**Saccharomyces cerevisiae MRPS35 (Small ribosomal subunit protein mS45)**

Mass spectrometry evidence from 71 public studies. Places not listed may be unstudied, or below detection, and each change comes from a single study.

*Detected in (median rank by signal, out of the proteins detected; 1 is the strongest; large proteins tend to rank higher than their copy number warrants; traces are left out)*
• cultured cells | rank 1500 of 3500 (56 studies, middle half 1100 to 2000)
• meiotic cells | rank 1400 of 2600 (1 study)
• colonies | rank 1500 of 2500 (1 study)

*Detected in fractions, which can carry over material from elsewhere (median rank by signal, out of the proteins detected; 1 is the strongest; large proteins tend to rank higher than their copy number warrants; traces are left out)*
• cultured cells, mitochondria | rank 220 of 2000 (6 studies, 170 to 460)
• cultured cells, nucleus | rank 700 of 3400 (1 study)
• cultured cells, ribosomes | rank 540 of 1900 (1 study)
• cultured cells, 3,000 g pellet | rank 790 of 3900 (1 study)
• cultured cells, 1,000 g pellet | rank 890 of 3900 (1 study)
• cultured cells, carbonate-washed membranes | rank 800 of 2900 (1 study)

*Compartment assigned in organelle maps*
• mitochondrion | yeast cells

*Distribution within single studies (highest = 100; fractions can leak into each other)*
• fractions of cultured cells: carbonate-washed membranes 100, crude membranes 58, whole 40, ER membranes, Rtn1 immunoisolation 15
• fractions of cultured cells: 3,000 g pellet 100, 1,000 g pellet 83, 6,000 g pellet 27

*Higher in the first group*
• ethanol vs glucose as carbon source, wild type — Saccharomyces cerevisiae cells — 2.3x (n=4)

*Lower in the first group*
• nitrogen limitation (C/N 30) vs carbon limitation — Saccharomyces cerevisiae chemostat cultures at dilution rate 0.2 per hour — 1.3x (n=2)
• nitrogen limitation (C/N 50) vs carbon limitation — Saccharomyces cerevisiae chemostat cultures at dilution rate 0.2 per hour — 1.5x (n=2)
• NatB catalytic subunit (naa20) knockout vs wild type, both in synthetic complete medium at 30 °C — BY4741 yeast cells — 1.8x (n=4)
• ups1Δ vs wild type — Saccharomyces cerevisiae cells grown in synthetic complete glucose medium — 2.1x (n=4)
• 5 h vs 0 h in sporulation medium — diploid SK1 budding yeast cells — 1.6x (n=3)
• 10 h vs 0 h in sporulation medium — diploid SK1 budding yeast cells — 2x (n=3)
• 37 °C vs 23 °C in wild type — mitochondria isolated from Saccharomyces cerevisiae YPH499 cells — 1.8x (n=4)

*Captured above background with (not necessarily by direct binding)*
• HA-PUB1 WT pull-down vs background control pull-down — anti-HA pull-downs from Saccharomyces cerevisiae cell lysates — 270x (n=5)
• HA-PUB1 mutant N pull-down vs background control pull-down — anti-HA pull-downs from Saccharomyces cerevisiae cell lysates — 17x (n=5)
• eGFP-Atg8 pull-down vs untagged control — anti-GFP pull-downs from rapamycin-treated Saccharomyces cerevisiae cells — 2.3x (n=4)
• Prp43-TAP pull-down vs untagged control pull-down — TAP pull-downs from Saccharomyces cerevisiae BY4741 cells grown in YPD — quantified only in Prp43-TAP (n=4)
• FLAG-tagged Jlp2 pull-down vs HA-tagged Jlp2 control — anti-FLAG pull-downs from Saccharomyces cerevisiae cells — 19x (n=4)

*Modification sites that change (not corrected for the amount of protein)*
• S150 phosphorylation (P53292): nitrogen starvation vs exponential growth, wild type — Saccharomyces cerevisiae wild-type cells grown in synthetic dextrose complete medium — 1.7x lower (n=6)